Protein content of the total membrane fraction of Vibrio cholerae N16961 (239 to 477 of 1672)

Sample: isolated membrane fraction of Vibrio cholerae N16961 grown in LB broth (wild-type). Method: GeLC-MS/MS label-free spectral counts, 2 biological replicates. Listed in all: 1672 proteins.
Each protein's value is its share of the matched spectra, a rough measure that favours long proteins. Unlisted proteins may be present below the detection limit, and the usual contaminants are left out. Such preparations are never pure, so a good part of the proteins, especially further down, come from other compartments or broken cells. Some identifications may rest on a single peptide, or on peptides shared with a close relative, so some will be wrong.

Symbol,Protein name,Abundance (%),Detected in
VC_A0047,Biotin_lipoyl_2 domain-containing protein,0.08,2/2
cqsS,CAI-1 autoinducer sensor kinase/phosphatase CqsS,0.079,2/2
sucD,Succinate--CoA ligase,0.079,2/2
VC_0430,Immunogenic protein,0.079,2/2
uvrA,UvrABC system protein A,0.078,2/2
VC_A0628,SecA-related protein,0.078,2/2
pyrD,Dihydroorotate dehydrogenase (quinone),0.077,2/2
VC_1150,Uncharacterized protein,0.077,2/2
potA,Spermidine/putrescine import ATP-binding protein PotA,0.076,2/2
clpX,ATP-dependent Clp protease ATP-binding subunit ClpX,0.076,2/2
VC_1866,Formate acetyltransferase,0.076,2/2
VC_0485,Pyruvate kinase,0.075,2/2
VC_A1080,Membrane fusion protein (MFP) family protein,0.075,2/2
fbp,"Fructose-1,6-bisphosphatase class 1",0.075,2/2
VC_A0080,GGDEF family protein,0.075,2/2
plsB,Glycerol-3-phosphate acyltransferase,0.075,2/2
rplU,Large ribosomal subunit protein bL21,0.074,2/2
VC_1353,GGDEF family protein,0.073,2/2
rplS,Large ribosomal subunit protein bL19,0.073,2/2
VC_1621,Agglutination protein,0.073,2/2
mscL,Large-conductance mechanosensitive channel,0.073,2/2
hldD,ADP-L-glycero-D-manno-heptose-6-epimerase,0.072,2/2
VC_1895,Lipoprotein,0.072,2/2
VC_1887,Peptidoglycan binding protein CsiV,0.072,2/2
VC_2441,Phosphate transport regulator,0.071,2/2
VC_A0167,Periplasmic protein,0.071,2/2
VC_A0802,Sulfatase domain-containing protein,0.07,2/2
VC_0578,"Hemolysin, putative",0.07,2/2
exbB1,Biopolymer transport protein exbB1,0.069,2/2
VC_0565,Protease DegS,0.069,2/2
VC_0282,Methyl-accepting chemotaxis protein,0.068,2/2
VC_A0031,Methyl-accepting chemotaxis protein,0.068,2/2
rpsJ,Small ribosomal subunit protein uS10,0.068,2/2
lepA,Elongation factor 4,0.068,2/2
dnaK,Chaperone protein DnaK,0.068,2/2
VC_1095,"Oligopeptide ABC transporter, ATP-binding protein",0.068,2/2
infC,Translation initiation factor IF-3,0.068,2/2
VC_0139,DPS family protein,0.067,2/2
clpB,Chaperone protein ClpB,0.067,2/2
VC_A0573,DamX-related protein,0.067,2/2
thrS,Threonine--tRNA ligase,0.067,2/2
VC_2376,"Glutamate synthase, large subunit",0.066,2/2
VC_2705,"Sodium/solute symporter, putative",0.066,2/2
VC_0910,"PTS system, trehalose-specific IIBC component",0.066,2/2
rplO,Large ribosomal subunit protein uL15,0.066,2/2
VC_0429,TRAP C4-dicarboxylate transport system permease DctM subunit domain-containing protein,0.065,2/2
rplQ,Large ribosomal subunit protein bL17,0.065,2/2
rhlB,ATP-dependent RNA helicase RhlB,0.064,2/2
mrdA,"Peptidoglycan D,D-transpeptidase MrdA",0.064,2/2
VC_2077,Ferrous iron transport protein B,0.064,2/2
rplF,Large ribosomal subunit protein uL6,0.064,2/2
secY,Protein translocase subunit SecY,0.063,2/2
hslU,ATP-dependent protease ATPase subunit HslU,0.063,2/2
VC_2482,Acetolactate synthase,0.063,2/2
psd,Phosphatidylserine decarboxylase proenzyme,0.063,2/2
VC_0078,Ferritin,0.063,2/2
parC,DNA topoisomerase 4 subunit A,0.063,2/2
nusA,Transcription termination/antitermination protein NusA,0.062,2/2
bamD,Outer membrane protein assembly factor BamD,0.061,2/2
glnD,Bifunctional uridylyltransferase/uridylyl-removing enzyme,0.061,2/2
VC_A0268,Methyl-accepting chemotaxis protein,0.061,2/2
hflD,High frequency lysogenization protein HflD homolog,0.061,2/2
surA,Chaperone SurA,0.061,2/2
asnS,Asparagine--tRNA ligase,0.061,2/2
VC_0761,Ancillary SecYEG translocon subunit,0.06,2/2
rplK,Large ribosomal subunit protein uL11,0.06,2/2
malK,Maltose/maltodextrin import ATP-binding protein MalK,0.06,2/2
VC_0603,PNPLA domain-containing protein,0.06,2/2
VC_2127,Flagellar protein FliL,0.06,2/2
VC_2009,PNPLA domain-containing protein,0.06,2/2
rpsS,Small ribosomal subunit protein uS19,0.06,2/2
VC_2443,SH3b domain-containing protein,0.059,2/2
VC_A1114,ParB family protein,0.059,2/2
VC_1034,Uridine phosphorylase,0.059,2/2
VC_1859,Methyl-accepting chemotaxis protein,0.059,2/2
VC_1501,Mce/MlaD domain-containing protein,0.059,2/2
VC_2061,ParA family protein,0.059,2/2
VC_0247,Lipopolysaccharide/O-antigen transport protein,0.059,2/2
pyrI,Aspartate carbamoyltransferase regulatory chain,0.058,2/2
ettA,Energy-dependent translational throttle protein EttA,0.058,2/2
VC_1195,"Lipoprotein, putative",0.058,2/2
VC_0171,"Peptide ABC transporter, periplasmic peptide-binding protein",0.058,2/2
VC_0234,Glycosyl transferase,0.058,2/2
VC_A0137,Glycerol-3-phosphate transporter,0.058,2/2
VC_0665,Sigma-54 dependent transcriptional regulator,0.057,2/2
VC_2662,PhaC PHA synthase,0.057,2/2
VC_0117,HemY protein,0.057,2/2
VC_2059,Purine-binding chemotaxis protein CheW,0.057,2/2
cqsA,CAI-1 autoinducer synthase,0.057,2/2
VC_0964,"PTS system, glucose-specific IIA component",0.056,2/2
fadB,Fatty acid oxidation complex subunit alpha,0.056,2/2
VC_1362,"Amino acid ABC transporter, periplasmic amino acid-binding protein",0.056,2/2
VC_A0734,Outer membrane protein beta-barrel domain-containing protein,0.056,2/2
VC_A0996,"ABC transporter, ATP-binding protein",0.056,2/2
aspS,Aspartate--tRNA ligase,0.056,2/2
pheT,Phenylalanine--tRNA ligase beta subunit,0.056,2/2
VC_1181,Transport ATP-binding protein CydD,0.056,2/2
VC_1494,Aminopeptidase N,0.056,2/2
VC_1673,"Transporter, AcrB/D/F family",0.055,2/2
yajC,Sec translocon accessory complex subunit YajC,0.055,2/2
dncV,Cyclic GMP-AMP synthase,0.055,2/2
VC_1359,"Amino acid ABC transporter, ATP-binding protein",0.055,2/2
VC_2004,Cofac_haem_bdg domain-containing protein,0.054,2/2
VC_0250,Iron-containing alcohol dehydrogenase family protein RfbM,0.054,2/2
VC_0567,Z-ring associated protein G,0.054,2/2
tatA,Sec-independent protein translocase protein TatA,0.054,2/2
rfbB,Phosphomannomutase,0.054,2/2
glyS,Glycine--tRNA ligase beta subunit,0.054,2/2
rplT,Large ribosomal subunit protein bL20,0.054,2/2
VC_A0564,NAD(P) transhydrogenase subunit beta,0.054,2/2
VC_0399,MSHA biogenesis protein MshI,0.054,2/2
purL,Phosphoribosylformylglycinamidine synthase,0.054,2/2
VC_1709,"Zinc protease, insulinase family",0.053,2/2
atpB,ATP synthase subunit a,0.053,2/2
VC_A0205,Anaerobic C4-dicarboxylate transporter,0.053,2/2
VC_A0013,"Alpha-1,4 glucan phosphorylase",0.053,2/2
VC_1382,ATP-dependent helicase HrpA,0.052,2/2
epsD,Secretin GspD,0.052,2/2
rpmB,Large ribosomal subunit protein bL28,0.052,2/2
VC_0914,"Multidrug resistance protein, putative",0.052,2/2
VC_1607,HlyD_D23 domain-containing protein,0.051,2/2
VC_2264,UPF0325 protein VC_2264,0.051,2/2
VC_2067,MinD-related protein,0.051,2/2
VC_0784,Sodium/alanine symporter,0.051,2/2
speA,Biosynthetic arginine decarboxylase,0.05,2/2
infB,Translation initiation factor IF-2,0.05,2/2
ppc,Phosphoenolpyruvate carboxylase,0.05,2/2
VC_2439,Methyl-accepting chemotaxis protein,0.049,2/2
metK,S-adenosylmethionine synthase,0.049,2/2
VC_2006,Chemotaxis protein CheV,0.049,2/2
VC_0105,Delta-aminolevulinic acid dehydratase,0.049,2/2
rplP,Large ribosomal subunit protein uL16,0.048,2/2
VC_0478,Fructose-bisphosphate aldolase,0.047,2/2
volA,Lysophospholipase VolA,0.047,2/2
VC_A0658,Methyl-accepting chemotaxis protein,0.047,2/2
VC_1868,Methyl-accepting chemotaxis protein,0.047,2/2
VC_1144,"ATP-dependent Clp protease, ATP-binding subunit ClpA",0.047,2/2
VC_0758,HTH cro/C1-type domain-containing protein,0.047,2/2
rluB,Ribosomal large subunit pseudouridine synthase B,0.047,2/2
VC_1602,Chemotaxis protein CheV,0.046,2/2
VC_0244,Perosamine synthase,0.046,2/2
udk,Uridine kinase,0.046,2/2
VC_0315,CDP-diacylglycerol--serine O-phosphatidyltransferase,0.045,2/2
sbcC,Nuclease SbcCD subunit C,0.045,2/2
VC_0629,"Multidrug resistance protein, putative",0.045,2/2
VC_A0661,Peptidyl-prolyl cis-trans isomerase,0.045,2/2
dcuC,Probable anaerobic C4-dicarboxylate transporter DcuC,0.045,2/2
VC_0165,HlyD_D23 domain-containing protein,0.045,2/2
ccmE,Cytochrome c-type biogenesis protein CcmE,0.045,2/2
VC_1306,YcjX family protein,0.045,2/2
VC_1375,DUF2760 domain-containing protein,0.045,2/2
ileS,Isoleucine--tRNA ligase,0.045,2/2
frsA,Esterase FrsA,0.045,2/2
rplJ,Large ribosomal subunit protein uL10,0.045,2/2
purA,Adenylosuccinate synthetase,0.044,2/2
nhaB,Na(+)/H(+) antiporter NhaB,0.044,2/2
VC_A0594,Hemolysin,0.044,2/2
VC_1606,Outer membrane protein,0.044,2/2
tsf,Elongation factor Ts,0.044,2/2
VC_1831,Histidine kinase,0.044,2/2
VC_1158,Uncharacterized protein,0.044,2/2
VC_1180,Transport ATP-binding protein CydC,0.043,2/2
VC_2352,Nucleoside permease,0.043,2/2
VC_A1027,"Maltose operon periplasmic protein, putative",0.043,2/2
VC_1031,Inosine monophosphate dehydrogenase-related protein,0.043,2/2
VC_1507,Phospho-2-dehydro-3-deoxyheptonate aldolase,0.043,2/2
tmaR,Pole-localizer protein TmaR,0.043,2/2
rpsQ,Small ribosomal subunit protein uS17,0.043,2/2
VC_0558,"Hemolysin, putative",0.042,2/2
VC_0672,Phosphoenolpyruvate--protein phosphotransferase,0.042,2/2
pyrH,Uridylate kinase,0.042,2/2
dnaA,Chromosomal replication initiator protein DnaA,0.042,2/2
VC_0098,Methyl-accepting chemotaxis protein,0.042,2/2
hlyA,Hemolysin,0.042,1/2
VC_2217,Beta-N-acetylhexosaminidase,0.042,2/2
VC_2567,LysM domain-containing protein,0.041,2/2
valS,Valine--tRNA ligase,0.041,2/2
VC_1433,UspA domain-containing protein,0.041,2/2
ilvC,Ketol-acid reductoisomerase (NADP(+)),0.041,2/2
lpxA,Acyl-[acyl-carrier-protein]--UDP-N-acetylglucosamine O-acyltransferase,0.041,2/2
tig,Trigger factor,0.041,2/2
rpsR,Small ribosomal subunit protein bS18,0.041,2/2
hfq,RNA-binding protein Hfq,0.041,2/2
tolB,Tol-Pal system protein TolB,0.04,2/2
VC_2528,Lipopolysaccharide export system ATP-binding protein LptB,0.04,2/2
spoT,"Guanosine-3',5'-bis(diphosphate) 3'-pyrophosphohydrolase",0.04,2/2
VC_2232,TIGR03503 family protein,0.04,2/2
VC_2368,Aerobic respiration control protein FexA,0.04,2/2
VC_1162,Zn_protease domain-containing protein,0.04,2/2
VC_0405,MSHA biogenesis protein MshE,0.04,2/2
VC_2654,Rhodanese domain-containing protein,0.04,2/2
glgC1,Glucose-1-phosphate adenylyltransferase 1,0.04,2/2
slmA,Nucleoid occlusion factor SlmA,0.04,2/2
mukB,Chromosome partition protein MukB,0.04,2/2
secF,Protein-export membrane protein SecF,0.039,2/2
ispG,4-hydroxy-3-methylbut-2-en-1-yl diphosphate synthase (flavodoxin),0.039,2/2
VC_A0843,Glyceraldehyde 3-phosphate dehydrogenase,0.039,2/2
VC_0992,"Glutathione-regulated potassium-efflux system protein KefB, putative",0.039,2/2
VC_A0728,AAA_15 domain-containing protein,0.039,2/2
VC_0039,SpoOM-related protein,0.039,2/2
VC_1653,Phosphorelay protein LuxU,0.039,2/2
VC_0295,Biotin carboxylase,0.039,2/2
fusA1,Elongation factor G 1,0.039,2/2
VC_A0638,"Transporter, AcrB/D/F family",0.039,2/2
glgA,Glycogen synthase,0.039,2/2
VC_1148,HTH-type transcriptional regulator HexR,0.039,2/2
rapA,RNA polymerase-associated protein RapA,0.039,2/2
VC_0658,C-di-GMP phosphodiesterase A-related protein,0.038,2/2
rpsN,Small ribosomal subunit protein uS14,0.038,2/2
mglA,Galactose/methyl galactoside import ATP-binding protein MglA,0.038,2/2
VC_2378,Uncharacterized protein,0.038,2/2
VC_1496,Tail-specific protease,0.038,2/2
VC_1084,Histidine kinase,0.038,2/2
rpsP,Small ribosomal subunit protein bS16,0.038,2/2
hutH,Histidine ammonia-lyase,0.038,2/2
VC_1384,OMP_b-brl domain-containing protein,0.037,2/2
VC_0736,Isocitrase,0.037,2/2
VC_A0405,Uncharacterized protein,0.037,2/2
VC_1093,"Oligopeptide ABC transporter, permease protein",0.037,2/2
pyrG,CTP synthase,0.037,2/2
rplV,Large ribosomal subunit protein uL22,0.037,2/2
pcnB,Poly(A) polymerase I,0.036,2/2
tdh,L-threonine 3-dehydrogenase,0.036,2/2
atpE,ATP synthase subunit c,0.036,2/2
VC_0653,C-di-GMP phosphodiesterase A-related protein,0.036,2/2
VC_1480,DUF3634 domain-containing protein,0.036,2/2
VC_A0574,N-acetyltransferase domain-containing protein,0.036,2/2
coaBC,Coenzyme A biosynthesis bifunctional protein CoaBC,0.036,2/2
rplR,Large ribosomal subunit protein uL18,0.036,2/2
VC_A0581,Peptidase_M48 domain-containing protein,0.036,2/2
epsG,Type II secretion system core protein G,0.036,2/2
carB,Carbamoyl phosphate synthase large chain,0.036,2/2
VC_A0697,Histidine kinase,0.035,2/2
dapD,"2,3,4,5-tetrahydropyridine-2,6-dicarboxylate N-succinyltransferase",0.035,2/2
glyA1,Serine hydroxymethyltransferase 1,0.035,2/2
VC_1349,Phosphorelay protein LuxU,0.035,2/2
VC_0303,Histidine kinase,0.034,2/2
leuS,Leucine--tRNA ligase,0.034,2/2
VC_1161,Gonadoliberin III-related protein,0.034,2/2